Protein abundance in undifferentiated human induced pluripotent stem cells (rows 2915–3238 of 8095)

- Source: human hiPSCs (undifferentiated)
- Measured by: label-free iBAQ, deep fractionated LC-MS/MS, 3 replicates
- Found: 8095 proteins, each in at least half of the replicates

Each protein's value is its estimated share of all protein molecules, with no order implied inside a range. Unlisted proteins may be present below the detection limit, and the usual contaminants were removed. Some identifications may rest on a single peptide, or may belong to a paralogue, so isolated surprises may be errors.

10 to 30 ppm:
gene	name
AAK1	AP2-associated protein kinase 1
ABCB7	Iron-sulfur clusters transporter ABCB7, mitochondrial
ABCD3	ATP-binding cassette sub-family D member 3
ACP2	Lysosomal acid phosphatase
ADGRL2	Adhesion G protein-coupled receptor L2
AGO1	Protein argonaute-1
AGPAT5	1-acyl-sn-glycerol-3-phosphate acyltransferase epsilon
AGTPBP1	Cytosolic carboxypeptidase 1
AIP	AH receptor-interacting protein
AKAP8	A-kinase anchor protein 8
AKR1E2	1,5-anhydro-D-fructose reductase
ALMS1	Centrosome-associated protein ALMS1
ANAPC4	Anaphase-promoting complex subunit 4
ANKMY2	Ankyrin repeat and MYND domain-containing protein 2
AP3B2	AP-3 complex subunit beta-2
AP3S1	AP-3 complex subunit sigma-1
APOO	MICOS complex subunit MIC26
ARF6	ADP-ribosylation factor 6
ARHGAP8	Rho GTPase-activating protein 8
ARHGEF10	Rho guanine nucleotide exchange factor 10
ARHGEF16	Rho guanine nucleotide exchange factor 16
ARIH1	E3 ubiquitin-protein ligase ARIH1
ARMC8	Armadillo repeat-containing protein 8
ARMCX1	Armadillo repeat-containing X-linked protein 1
ARMCX2	Armadillo repeat-containing X-linked protein 2
ATP6AP2	Renin receptor
ATP6V1F	V-type proton ATPase subunit F
BAG3	BAG family molecular chaperone regulator 3
BAG5	BAG family molecular chaperone regulator 5
BCKDHA	2-oxoisovalerate dehydrogenase subunit alpha, mitochondrial
BET1	BET1 homolog
BLM	RecQ-like DNA helicase BLM
BPHL	Serine hydrolase BPHL
BROX	BRO1 domain-containing protein BROX
BST2	Bone marrow stromal antigen 2
C1orf122	Uncharacterized protein C1orf122
C2CD5	C2 domain-containing protein 5
CA14	Carbonic anhydrase 14
CACNA2D2	Voltage-dependent calcium channel subunit alpha-2/delta-2
CAMK2B	Calcium/calmodulin-dependent protein kinase type II subunit beta
CAMSAP1	Calmodulin-regulated spectrin-associated protein 1
CAMSAP3	Calmodulin-regulated spectrin-associated protein 3
CAP2	Adenylyl cyclase-associated protein 2
CAST	Calpastatin
CAT	Catalase
CBX2	Chromobox protein homolog 2
CCDC43	Coiled-coil domain-containing protein 43
CCN2	CCN family member 2
CCNB2	G2/mitotic-specific cyclin-B2
CCNK	Cyclin-K
CCZ1B	Vacuolar fusion protein CCZ1 homolog B
CD276	CD276 antigen
CD63	CD63 antigen
CDCA5	Sororin
CDK6	Cyclin-dependent kinase 6
CEP290	Centrosomal protein of 290 kDa
CFAP20	Cilia- and flagella-associated protein 20
CHGA	Chromogranin-A
CHLSN	Protein cholesin
CIAO1	Probable cytosolic iron-sulfur protein assembly protein CIAO1
CIRBP	Cold-inducible RNA-binding protein
CKAP2	Cytoskeleton-associated protein 2
CLPTM1	Putative lipid scramblase CLPTM1
CMIP	C-Maf-inducing protein
COA3	Cytochrome c oxidase assembly factor 3 homolog, mitochondrial
COIL	Coilin
COPS7A	COP9 signalosome complex subunit 7a
CTH	Cystathionine gamma-lyase
CUL5	Cullin-5
DAB2IP	Disabled homolog 2-interacting protein
DAGLB	Diacylglycerol lipase-beta
DAPK1	Death-associated protein kinase 1
DAXX	Death domain-associated protein 6
DCTD	Deoxycytidylate deaminase
DCUN1D1	DCN1-like protein 1
DDRGK1	DDRGK domain-containing protein 1
DDX11L8	Putative ATP-dependent DNA helicase DDX11-like protein 8
DDX28	Probable ATP-dependent RNA helicase DDX28
DHRS4	Dehydrogenase/reductase SDR family member 4
DHRS7	Dehydrogenase/reductase SDR family member 7
DHX33	ATP-dependent RNA helicase DHX33
DIPK2A	Divergent protein kinase domain 2A
DIS3L2	DIS3-like exonuclease 2
DLG1	Disks large homolog 1
DNAAF10	Dynein axonemal assembly factor 10
DNM3	Dynamin-3
DRG2	Developmentally-regulated GTP-binding protein 2
DTNA	Dystrobrevin alpha
DUS3L	tRNA-dihydrouridine(47) synthase [NAD(P)(+)]-like
EEFSEC	Selenocysteine-specific elongation factor
EIF1AD	Probable RNA-binding protein EIF1AD
ETV4	ETS translocation variant 4
EXOC3	Exocyst complex component 3
EXOC6B	Exocyst complex component 6B
FAM169A	Soluble lamin-associated protein of 75 kDa
FASTKD5	FAST kinase domain-containing protein 5, mitochondrial
FBXW11	F-box/WD repeat-containing protein 11
FDX1	Adrenodoxin, mitochondrial
FHL1	Four and a half LIM domains protein 1
FKBP2	Peptidyl-prolyl cis-trans isomerase FKBP2
FLYWCH2	FLYWCH family member 2
FMNL2	Formin-like protein 2
FOCAD	Focadhesin
GADD45GIP1	Large ribosomal subunit protein mL64
GALK1	Galactokinase
GATB	Glutamyl-tRNA(Gln) amidotransferase subunit B, mitochondrial
GCLC	Glutamate--cysteine ligase catalytic subunit
GCLM	Glutamate--cysteine ligase regulatory subunit
GCSH	Glycine cleavage system H protein, mitochondrial
GGA1	ADP-ribosylation factor-binding protein GGA1
GGA2	ADP-ribosylation factor-binding protein GGA2
GHITM	Growth hormone-inducible transmembrane protein
GLB1	Beta-galactosidase
GLRX5	Glutaredoxin-related protein 5, mitochondrial
GLS	Glutaminase kidney isoform, mitochondrial
GM2A	Ganglioside GM2 activator
GMNN	Geminin
GNL3L	Guanine nucleotide-binding protein-like 3-like protein
GOLGA5	Golgin subfamily A member 5
GOLPH3L	Golgi phosphoprotein 3-like
GOSR1	Golgi SNAP receptor complex member 1
GOSR2	Golgi SNAP receptor complex member 2
GTF2A2	Transcription initiation factor IIA subunit 2
GTF2E2	Transcription initiation factor IIE subunit beta
HAUS7	HAUS augmin-like complex subunit 7
HCCS	Holocytochrome c-type synthase
HEATR3	HEAT repeat-containing protein 3
HEBP1	Heme-binding protein 1
HINT2	Adenosine 5'-monophosphoramidase HINT2
HMGN5	High mobility group nucleosome-binding domain-containing protein 5
HSDL2	Hydroxysteroid dehydrogenase-like protein 2
IDH3B	Isocitrate dehydrogenase [NAD] subunit beta, mitochondrial
IGBP1	Immunoglobulin-binding protein 1
IGSF8	Immunoglobulin superfamily member 8
IMP3	U3 small nucleolar ribonucleoprotein protein IMP3
INCENP	Inner centromere protein
INTS7	Integrator complex subunit 7
IQSEC1	IQ motif and SEC7 domain-containing protein 1
JARID2	Protein Jumonji
KGD4	Alpha-ketoglutarate dehydrogenase component 4
KIF14	Kinesin-like protein KIF14
KLC4	Kinesin light chain 4
L1RE1	LINE-1 retrotransposable element ORF1 protein
LAMB2	Laminin subunit beta-2
LCK	Tyrosine-protein kinase Lck
LCMT1	Leucine carboxyl methyltransferase 1
LGALS3BP	Galectin-3-binding protein
LPCAT3	Lysophospholipid acyltransferase 5
LYPLAL1	Lysophospholipase-like protein 1
MAN2B1	Lysosomal alpha-mannosidase
MAOA	Amine oxidase [flavin-containing] A
MAP2K7	Dual specificity mitogen-activated protein kinase kinase 7
MCL1	Induced myeloid leukemia cell differentiation protein Mcl-1
MCM3AP	Germinal-center associated nuclear protein
MCRIP1	Mapk-regulated corepressor-interacting protein 1
MED15	Mediator of RNA polymerase II transcription subunit 15
MED17	Mediator of RNA polymerase II transcription subunit 17
MEPCE	7SK snRNA methylphosphate capping enzyme
METTL13	eEF1A lysine and N-terminal methyltransferase
METTL16	RNA N(6)-adenosine-methyltransferase METTL16
MGME1	Mitochondrial genome maintenance exonuclease 1
MID1	E3 ubiquitin-protein ligase Midline-1
MORC2	ATPase MORC2
MPDZ	Multiple PDZ domain protein
MRPL13	Large ribosomal subunit protein uL13m
MRPL16	Large ribosomal subunit protein uL16m
MRPL3	Large ribosomal subunit protein uL3m
MRPL48	Large ribosomal subunit protein mL48
MRPS15	Small ribosomal subunit protein uS15m
MRPS18A	Large ribosomal subunit protein mL66
MRPS35	Small ribosomal subunit protein mS35
MRPS6	Small ribosomal subunit protein bS6m
MYO1D	Unconventional myosin-Id
MYO5A	Unconventional myosin-Va
NAXE	NAD(P)H-hydrate epimerase
NBAS	NBAS subunit of NRZ tethering complex
NCAPG2	Condensin-2 complex subunit G2
NCOA2	Nuclear receptor coactivator 2
NDUFB6	NADH dehydrogenase [ubiquinone] 1 beta subcomplex subunit 6
NDUFB7	NADH dehydrogenase [ubiquinone] 1 beta subcomplex subunit 7
NDUFB9	NADH dehydrogenase [ubiquinone] 1 beta subcomplex subunit 9
NELFA	Negative elongation factor A
NEO1	Neogenin
NHLRC2	NHL repeat-containing protein 2
NIT2	Omega-amidase NIT2
NLGN4X	Neuroligin-4, X-linked
NOC3L	Nucleolar complex protein 3 homolog
NOL9	Polynucleotide 5'-hydroxyl-kinase NOL9
NOP9	Nucleolar protein 9
NOPCHAP1	NOP protein chaperone 1
NTMT1	N-terminal Xaa-Pro-Lys N-methyltransferase 1
NUDT1	Oxidized purine nucleoside triphosphate hydrolase
NUP58	Nucleoporin p58/p45
OBSL1	Obscurin-like protein 1
PAM16	Mitochondrial import inner membrane translocase subunit TIM16
PAPSS2	Bifunctional 3'-phosphoadenosine 5'-phosphosulfate synthase 2
PARD6B	Partitioning defective 6 homolog beta
PCLAF	PCNA-associated factor
PDCD2L	Programmed cell death protein 2-like
PDIA5	Protein disulfide-isomerase A5
PDPR	Pyruvate dehydrogenase phosphatase regulatory subunit, mitochondrial
PEA15	Astrocytic phosphoprotein PEA-15
PEX14	Peroxisomal membrane protein PEX14
PHLPP1	PH domain leucine-rich repeat-containing protein phosphatase 1
PINX1	PIN2/TERF1-interacting telomerase inhibitor 1
PIR	Pirin
PLXNA4	Plexin-A4
PNPO	Pyridoxine-5'-phosphate oxidase
POLE	DNA polymerase epsilon catalytic subunit A
POLE3	DNA polymerase epsilon subunit 3
POLR1D	DNA-directed RNA polymerases I and III subunit RPAC2
POLR1G	DNA-directed RNA polymerase I subunit RPA34
POLR3E	DNA-directed RNA polymerase III subunit RPC5
PPFIA1	Liprin-alpha-1
PPIE	Peptidyl-prolyl cis-trans isomerase E
PPIL4	Peptidyl-prolyl cis-trans isomerase-like 4
PPP2R5B	Serine/threonine-protein phosphatase 2A 56 kDa regulatory subunit beta isoform
PPP6R2	Serine/threonine-protein phosphatase 6 regulatory subunit 2
PRKAA1	5'-AMP-activated protein kinase catalytic subunit alpha-1
PRMT7	Protein arginine N-methyltransferase 7
PRPSAP1	Phosphoribosyl pyrophosphate synthase-associated protein 1
PRRC1	Protein PRRC1
PTP4A1	Protein tyrosine phosphatase type IVA 1
PTPN2	Tyrosine-protein phosphatase non-receptor type 2
PYCR3	Pyrroline-5-carboxylate reductase 3
QTRT2	Queuine tRNA-ribosyltransferase accessory subunit 2
RAB21	Ras-related protein Rab-21
RAB8A	Ras-related protein Rab-8A
RACGAP1	Rac GTPase-activating protein 1
RAMAC	RNA guanine-N7 methyltransferase activating subunit
RASA1	Ras GTPase-activating protein 1
RB1	Retinoblastoma-associated protein
RBM33	RNA-binding protein 33
RBM5	RNA-binding protein 5
RBMS1	RNA-binding motif, single-stranded-interacting protein 1
RET	Proto-oncogene tyrosine-protein kinase receptor Ret
RIOX1	Ribosomal oxygenase 1
RMDN1	Regulator of microtubule dynamics protein 1
RMDN3	Regulator of microtubule dynamics protein 3
RNF181	E3 ubiquitin-protein ligase RNF181
RPL7L1	Ribosomal protein uL30-like
RPS19BP1	Active regulator of SIRT1
RPS6KA2	Ribosomal protein S6 kinase alpha-2
RRP7A	Ribosomal RNA-processing protein 7 homolog A
RSBN1	Lysine-specific demethylase 9
RTKN	Rhotekin
SCARB2	Lysosome membrane protein 2
SEC24A	Protein transport protein Sec24A
SELENBP1	Methanethiol oxidase
SENP3	Sentrin-specific protease 3
SF3B4	Splicing factor 3B subunit 4
SLC35B2	Adenosine 3'-phospho 5'-phosphosulfate transporter 1
SLC44A1	Choline transporter-like protein 1
SLC44A2	Choline transporter-like protein 2
SLC7A1	High affinity cationic amino acid transporter 1
SLC7A3	Cationic amino acid transporter 3
SLX9	Ribosome biogenesis protein SLX9 homolog
SMG8	Nonsense-mediated mRNA decay factor SMG8
SNF8	Vacuolar-sorting protein SNF8
SOS1	Son of sevenless homolog 1
SPAST	Spastin
SPEN	Msx2-interacting protein
SPIN1	Spindlin-1
SRA1	Steroid receptor RNA activator 1
SRBD1	S1 RNA-binding domain-containing protein 1
SRRM1	Serine/arginine repetitive matrix protein 1
SS18	Protein SSXT
SSR3	Translocon-associated protein subunit gamma
SSU72	RNA polymerase II subunit A C-terminal domain phosphatase SSU72
STX4	Syntaxin-4
STX5	Syntaxin-5
STX6	Syntaxin-6
STXBP4	Syntaxin-binding protein 4
SUCLG2	Succinate--CoA ligase [GDP-forming] subunit beta, mitochondrial
SUGP1	SURP and G-patch domain-containing protein 1
SUPV3L1	ATP-dependent RNA helicase SUPV3L1, mitochondrial
TBC1D4	TBC1 domain family member 4
TBC1D5	TBC1 domain family member 5
TERF2IP	Telomeric repeat-binding factor 2-interacting protein 1
TFB2M	Dimethyladenosine transferase 2, mitochondrial
TFIP11	Tuftelin-interacting protein 11
THOC2	THO complex subunit 2
TIMM23	Mitochondrial import inner membrane translocase subunit Tim23
TIMM8A	Mitochondrial import inner membrane translocase subunit Tim8 A
TLE1	Transducin-like enhancer protein 1
TMED2	Transmembrane emp24 domain-containing protein 2
TMED3	Transmembrane emp24 domain-containing protein 3
TMEM41B	Transmembrane protein 41B
TMEM87A	Transmembrane protein 87A
TOM1L1	TOM1-like protein 1
TOR1AIP1	Torsin-1A-interacting protein 1
TPMT	Thiopurine S-methyltransferase
TRAPPC8	Trafficking protein particle complex subunit 8
TRIM25	E3 ubiquitin/ISG15 ligase TRIM25
TRIP4	Activating signal cointegrator 1
TRMT61A	tRNA (adenine(58)-N(1))-methyltransferase catalytic subunit TRMT61A
TST	Thiosulfate sulfurtransferase
TTC38	Tetratricopeptide repeat protein 38
UBAC2	Ubiquitin-associated domain-containing protein 2
UBE2H	Ubiquitin-conjugating enzyme E2 H
UBE4A	Ubiquitin conjugation factor E4 A
UFSP2	Ufm1-specific protease 2
UPF2	Regulator of nonsense transcripts 2
UQCRQ	Cytochrome b-c1 complex subunit 8
URB1	Nucleolar pre-ribosomal-associated protein 1
VAMP2	Vesicle-associated membrane protein 2
VKORC1	Vitamin K epoxide reductase complex subunit 1
VPS26B	Vacuolar protein sorting-associated protein 26B
VPS28	Vacuolar protein sorting-associated protein 28 homolog
VPS45	Vacuolar protein sorting-associated protein 45
WDR6	tRNA (34-2'-O)-methyltransferase regulator WDR6
WDR7	WD repeat-containing protein 7
WDR74	WD repeat-containing protein 74
WIPF2	WAS/WASL-interacting protein family member 2
WWC1	Protein KIBRA
XIAP	E3 ubiquitin-protein ligase XIAP
ZNF143	Zinc finger protein 143
ZNF219	Zinc finger protein 219
ZNF483	Zinc finger protein 483
ZNF787	Zinc finger protein 787
ZNF93	Zinc finger protein 93
ZNG1B	Zinc-regulated GTPase metalloprotein activator 1B
ZNRD2	Protein ZNRD2
ZWINT	Outer kinetochore KNL1 complex subunit ZWINT